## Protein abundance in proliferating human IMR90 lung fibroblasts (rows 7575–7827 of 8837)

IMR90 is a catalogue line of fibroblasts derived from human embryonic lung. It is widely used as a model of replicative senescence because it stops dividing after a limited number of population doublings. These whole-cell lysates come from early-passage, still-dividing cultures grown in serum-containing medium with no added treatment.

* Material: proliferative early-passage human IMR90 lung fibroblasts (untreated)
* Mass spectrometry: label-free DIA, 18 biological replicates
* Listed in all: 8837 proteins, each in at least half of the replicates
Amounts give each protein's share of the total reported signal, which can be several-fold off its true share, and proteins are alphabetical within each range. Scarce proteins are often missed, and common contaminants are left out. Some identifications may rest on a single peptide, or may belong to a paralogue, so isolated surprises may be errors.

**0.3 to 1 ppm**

| Gene name | Description |
| --- | --- |
| ABCC5 | ATP-binding cassette sub-family C member 5 |
| ACVR2A | Activin receptor type-2A |
| ADAM12 | Disintegrin and metalloproteinase domain-containing protein 12 |
| AEBP2 | Zinc finger protein AEBP2 |
| AKIP1 | A-kinase-interacting protein 1 |
| AKIRIN2 | Akirin-2 |
| AMMECR1L | AMMECR1-like protein |
| ANKRD26 | Ankyrin repeat domain-containing protein 26 |
| ANKRD49 | Ankyrin repeat domain-containing protein 49 |
| APLF | Aprataxin and PNK-like factor |
| ARL4C | ADP-ribosylation factor-like protein 4C |
| ASB8 | Ankyrin repeat and SOCS box protein 8 |
| ATAD5 | ATPase family AAA domain-containing protein 5 |
| ATG4A | Cysteine protease ATG4A |
| AZIN1 | Antizyme inhibitor 1 |
| BACE2 | Beta-secretase 2 |
| BBS9 | Protein PTHB1 |
| BCKDHB | 2-oxoisovalerate dehydrogenase subunit beta, mitochondrial |
| BIRC5 | Baculoviral IAP repeat-containing protein 5 |
| BRD7 | Bromodomain-containing protein 7 |
| BRF2 | Transcription factor IIIB 50 kDa subunit |
| C19orf47 | Uncharacterized protein C19orf47 |
| CARD6 | Caspase recruitment domain-containing protein 6 |
| CCDC126 | Coiled-coil domain-containing protein 126 |
| CCDC174 | Coiled-coil domain-containing protein 174 |
| CCNL2 | Cyclin-L2 |
| CCNQ | Cyclin-Q |
| CCNYL1 | Cyclin-Y-like protein 1 |
| CDC7 | Cell division cycle 7-related protein kinase |
| CDCP1 | CUB domain-containing protein 1 |
| CDK10 | Cyclin-dependent kinase 10 |
| CEBPZOS | Protein CEBPZOS |
| CHD6 | Chromodomain-helicase-DNA-binding protein 6 |
| CMC2 | COX assembly mitochondrial protein 2 homolog |
| COBLL1 | Cordon-bleu protein-like 1 |
| COL11A1 | Collagen alpha-1(XI) chain |
| COX11 | Cytochrome c oxidase assembly protein COX11, mitochondrial |
| COX16 | Cytochrome c oxidase assembly protein COX16 homolog, mitochondrial |
| CRPPA | D-ribitol-5-phosphate cytidylyltransferase |
| CRYBG1 | Beta/gamma crystallin domain-containing protein 1 |
| CTAG2 | Cancer/testis antigen 2 |
| DDX60L | Probable ATP-dependent RNA helicase DDX60-like |
| DENND4A | C-myc promoter-binding protein |
| DENND6A | Protein DENND6A |
| DEPDC7 | DEP domain-containing protein 7 |
| DGLUCY | D-glutamate cyclase, mitochondrial |
| DLG4 | Disks large homolog 4 |
| DMAC1 | Distal membrane-arm assembly complex protein 1 |
| DNAJB5 | DnaJ homolog subfamily B member 5 |
| DONSON | Protein downstream neighbor of Son |
| DOP1A | Protein DOP1A |
| DTWD2 | tRNA-uridine aminocarboxypropyltransferase 2 |
| DTX3 | Probable E3 ubiquitin-protein ligase DTX3 |
| EDNRA | Endothelin-1 receptor |
| ELAC1 | Zinc phosphodiesterase ELAC protein 1 |
| ENSA | Alpha-endosulfine |
| ERCC6 |  |
| ESCO2 | N-acetyltransferase ESCO2 |
| FAM234B | Protein FAM234B |
| FANCB | Fanconi anemia group B protein |
| FANCE | Fanconi anemia group E protein |
| FBXL4 | F-box/LRR-repeat protein 4 |
| FBXO44 | F-box only protein 44 |
| FCSK | L-fucose kinase |
| FEM1C | Protein fem-1 homolog C |
| FGD4 | FYVE, RhoGEF and PH domain-containing protein 4 |
| FGGY | FGGY carbohydrate kinase domain-containing protein |
| FLVCR1 | Choline/ethanolamine transporter FLVCR1 |
| FOXF2 | Forkhead box protein F2 |
| FPGT | Fucose-1-phosphate guanylyltransferase |
| GANC | Neutral alpha-glucosidase C |
| GAP43 | Neuromodulin |
| GBP2 | Guanylate-binding protein 2 |
| GET1 | Guided entry of tail-anchored proteins factor 1 |
| GNPTAB | N-acetylglucosamine-1-phosphotransferase subunits alpha/beta |
| GPAT3 | Glycerol-3-phosphate acyltransferase 3 |
| GPNMB | Transmembrane glycoprotein NMB |
| GTF3A | Transcription factor IIIA |
| GZF1 | GDNF-inducible zinc finger protein 1 |
| HDHD3 | Haloacid dehalogenase-like hydrolase domain-containing protein 3 |
| HERPUD2 | Homocysteine-responsive endoplasmic reticulum-resident ubiquitin-like domain member 2 protein |
| HOMER1 | Homer protein homolog 1 |
| HPS1 | BLOC-3 complex member HPS1 |
| HPS4 | BLOC-3 complex member HPS4 |
| HS6ST1 | Heparan-sulfate 6-O-sulfotransferase 1 |
| IFFO2 | Intermediate filament family orphan 2 |
| IMPA2 | Inositol monophosphatase 2 |
| INO80E | INO80 complex subunit E |
| KCNJ8 | ATP-sensitive inward rectifier potassium channel 8 |
| KCNN2 | Small conductance calcium-activated potassium channel protein 2 |
| KCTD12 | BTB/POZ domain-containing protein KCTD12 |
| KCTD18 | BTB/POZ domain-containing protein KCTD18 |
| KCTD7 | BTB/POZ domain-containing protein KCTD7 |
| KDM3A | Lysine-specific demethylase 3A |
| KIAA0753 | Protein moonraker |
| KLHL2 | Kelch-like protein 2 |
| KMT2C | Histone-lysine N-methyltransferase 2C |
| LAMA2 | Laminin subunit alpha-2 |
| LDB2 | LIM domain-binding protein 2 |
| LDLRAD3 | Low-density lipoprotein receptor class A domain-containing protein 3 |
| LHFPL2 | LHFPL tetraspan subfamily member 2 protein |
| LIPE | Hormone-sensitive lipase |
| LPXN | Leupaxin |
| LRR1 | Leucine-rich repeat protein 1 |
| LYSMD3 | LysM and putative peptidoglycan-binding domain-containing protein 3 |
| MAGI3 | Membrane-associated guanylate kinase, WW and PDZ domain-containing protein 3 |
| MAN1C1 | Mannosyl-oligosaccharide 1,2-alpha-mannosidase IC |
| MAP2K6 | Dual specificity mitogen-activated protein kinase kinase 6 |
| MAP3K11 | Mitogen-activated protein kinase kinase kinase 11 |
| MCTP2 | Multiple C2 and transmembrane domain-containing protein 2 |
| ME3 | NADP-dependent malic enzyme, mitochondrial |
| MEF2A | Myocyte-specific enhancer factor 2A |
| METTL18 | Histidine protein methyltransferase 1 homolog |
| METTL22 | Methyltransferase-like protein 22 |
| MIEF2 | Mitochondrial dynamics protein MID49 |
| MIS18BP1 | Mis18-binding protein 1 |
| MKNK1 | MAP kinase-interacting serine/threonine-protein kinase 1 |
| MOB3C | MOB kinase activator 3C |
| MRM2 | rRNA methyltransferase 2, mitochondrial |
| MSANTD4 | Myb/SANT-like DNA-binding domain-containing protein 4 |
| MST1 | Hepatocyte growth factor-like protein |
| MTG2 | Mitochondrial ribosome-associated GTPase 2 |
| MTMR4 | Phosphatidylinositol-3,5-bisphosphate 3-phosphatase MTMR4 |
| NAT9 | Alpha/beta-tubulin-N-acetyltransferase 9 |
| NCKAP5L | Nck-associated protein 5-like |
| NCOA2 | Nuclear receptor coactivator 2 |
| NCOA3 | Nuclear receptor coactivator 3 |
| NDEL1 | Nuclear distribution protein nudE-like 1 |
| NECTIN1 | Nectin-1 |
| NGRN | Neugrin |
| NHSL1 | NHS-like protein 1 |
| NIN | Ninein |
| NPAS2 | Neuronal PAS domain-containing protein 2 |
| NR1H2 | Oxysterols receptor LXR-beta |
| NRIP1 | Nuclear receptor-interacting protein 1 |
| NUDT14 | Uridine diphosphate glucose pyrophosphatase NUDT14 |
| NUDT18 | 8-oxo-dGDP phosphatase NUDT18 |
| NYNRIN | Protein NYNRIN |
| OPLAH | 5-oxoprolinase |
| OSGIN1 | Oxidative stress-induced growth inhibitor 1 |
| OXNAD1 | Oxidoreductase NAD-binding domain-containing protein 1 |
| PAQR4 | Progestin and adipoQ receptor family member 4 |
| PCDHGB4 | Protocadherin gamma-B4 |
| PDE8A | High affinity cAMP-specific and IBMX-insensitive 3',5'-cyclic phosphodiesterase 8A |
| PHC3 | Polyhomeotic-like protein 3 |
| PHLPP2 | PH domain leucine-rich repeat-containing protein phosphatase 2 |
| PHTF2 | Protein PHTF2 |
| PI15 | Peptidase inhibitor 15 |
| PIGB | GPI alpha-1,2-mannosyltransferase 3 |
| PIMREG | Protein PIMREG |
| PMS2P11 | Putative postmeiotic segregation increased 2-like protein 11 |
| POLH | DNA polymerase eta |
| POLR2M |  |
| POLR3G | DNA-directed RNA polymerase III subunit RPC7 |
| POLR3H | DNA-directed RNA polymerase III subunit RPC8 |
| PRDM2 | PR domain zinc finger protein 2 |
| PRR3 | Proline-rich protein 3 |
| PRRX2 | Paired mesoderm homeobox protein 2 |
| PRSS23 | Serine protease 23 |
| PSG4 | Pregnancy-specific beta-1-glycoprotein 4 |
| PSG5 | Pregnancy-specific beta-1-glycoprotein 5 |
| PTPRJ | Receptor-type tyrosine-protein phosphatase eta |
| PUS10 | tRNA pseudouridine synthase Pus10 |
| PXYLP1 | 2-phosphoxylose phosphatase 1 |
| RAB40C | Ras-related protein Rab-40C |
| RANBP17 | Ran-binding protein 17 |
| RBM23 | Probable RNA-binding protein 23 |
| RHOQ | Rho-related GTP-binding protein RhoQ |
| RIN3 | Ras and Rab interactor 3 |
| RMND5B | E3 ubiquitin-protein transferase RMND5B |
| RNF10 | E3 ubiquitin-protein ligase RNF10 |
| RNF128 | E3 ubiquitin-protein ligase RNF128 |
| ROR2 | Tyrosine-protein kinase transmembrane receptor ROR2 |
| RPUSD1 | RNA pseudouridylate synthase domain-containing protein 1 |
| RYK | Tyrosine-protein kinase RYK |
| SAMD11 | Sterile alpha motif domain-containing protein 11 |
| SAPCD2 | Suppressor APC domain-containing protein 2 |
| SCAPER | S phase cyclin A-associated protein in the endoplasmic reticulum |
| SECISBP2 | Selenocysteine insertion sequence-binding protein 2 |
| SEMA6D | Semaphorin-6D |
| SENP6 | Sentrin-specific protease 6 |
| SEPTIN5 | Septin-5 |
| SGO2 | Shugoshin 2 |
| SHISA4 | Protein shisa-4 |
| SHPRH | E3 ubiquitin-protein ligase SHPRH |
| SKIL | Ski-like protein |
| SLC15A3 | Solute carrier family 15 member 3 |
| SLC25A26 | Mitochondrial S-adenosylmethionine carrier protein |
| SLC27A3 | Long-chain fatty acid transport protein 3 |
| SLC35E2B | Solute carrier family 35 member E2B |
| SLC35F2 | Solute carrier family 35 member F2 |
| SLCO3A1 | Solute carrier organic anion transporter family member 3A1 |
| SLX4 | Structure-specific endonuclease subunit SLX4 |
| SMIM10L1 | Small integral membrane protein 10-like protein 1 |
| SNX25 | Sorting nexin-25 |
| SPATA2L | Spermatogenesis-associated protein 2-like protein |
| SPICE1 | Spindle and centriole-associated protein 1 |
| SPTBN2 | Spectrin beta chain, non-erythrocytic 2 |
| SRPX | Sushi repeat-containing protein SRPX |
| STARD10 | START domain-containing protein 10 |
| STC1 | Stanniocalcin-1 |
| STN1 | CST complex subunit STN1 |
| STS | Steryl-sulfatase |
| STX16 | Syntaxin-16 |
| SUPT7L | STAGA complex 65 subunit gamma |
| SUSD5 | Sushi domain-containing protein 5 |
| SUSD6 | Sushi domain-containing protein 6 |
| TAF1B | TATA box-binding protein-associated factor RNA polymerase I subunit B |
| TCHP | Trichoplein keratin filament-binding protein |
| TECPR1 | Tectonin beta-propeller repeat-containing protein 1 |
| TENM4 | Teneurin-4 |
| TENT2 | Poly(A) RNA polymerase GLD2 |
| TENT4A | Terminal nucleotidyltransferase 4A |
| TENT5A | Terminal nucleotidyltransferase 5A |
| TGFB2 | Transforming growth factor beta-2 proprotein |
| THBS3 | Thrombospondin-3 |
| TLCD1 | TLC domain-containing protein 1 |
| TLK1 | Serine/threonine-protein kinase tousled-like 1 |
| TMEM126B | Complex I assembly factor TMEM126B, mitochondrial |
| TMEM175 | Endosomal/lysosomal proton channel TMEM175 |
| TMEM39A | Transmembrane protein 39A |
| TMEM39B | Transmembrane protein 39B |
| TMEM62 | Transmembrane protein 62 |
| TNFAIP2 | Tumor necrosis factor alpha-induced protein 2 |
| TOB2 | Protein Tob2 |
| TOMM40L | Mitochondrial import receptor subunit TOM40B |
| TRAF3IP2 | E3 ubiquitin ligase TRAF3IP2 |
| TRNP1 | TMF-regulated nuclear protein 1 |
| TRUB2 | Pseudouridylate synthase TRUB2, mitochondrial |
| TSEN2 | tRNA-splicing endonuclease subunit Sen2 |
| TUBB1 | Tubulin beta-1 chain |
| TUSC1 | Tumor suppressor candidate gene 1 protein |
| UQCC5 | Ubiquinol-cytochrome c reductase complex assembly factor 5 |
| USP12 | Ubiquitin carboxyl-terminal hydrolase 12 |
| USP20 | Ubiquitin carboxyl-terminal hydrolase 20 |
| VCPKMT | Protein N-lysine methyltransferase METTL21D |
| VSIG10 | V-set and immunoglobulin domain-containing protein 10 |
| VWA5A | von Willebrand factor A domain-containing protein 5A |
| WASHC2A | WASH complex subunit 2A |
| WDR24 | GATOR2 complex protein WDR24 |
| XPA | DNA repair protein complementing XP-A cells |
| YAE1 | Protein YAE1 homolog |
| ZBED5 | Zinc finger BED domain-containing protein 5 |
| ZDHHC12 | Palmitoyltransferase ZDHHC12 |
| ZDHHC3 | Palmitoyltransferase ZDHHC3 |
| ZMYND19 | Zinc finger MYND domain-containing protein 19 |
| ZNF292 | Zinc finger protein 292 |
| ZNF362 | Zinc finger protein 362 |
| ZNF507 | Zinc finger protein 507 |
| ZNF511 | Zinc finger protein 511 |
| ZNF696 | Zinc finger protein 696 |
| ZRANB1 | Ubiquitin thioesterase ZRANB1 |
| ZZZ3 | ZZ-type zinc finger-containing protein 3 |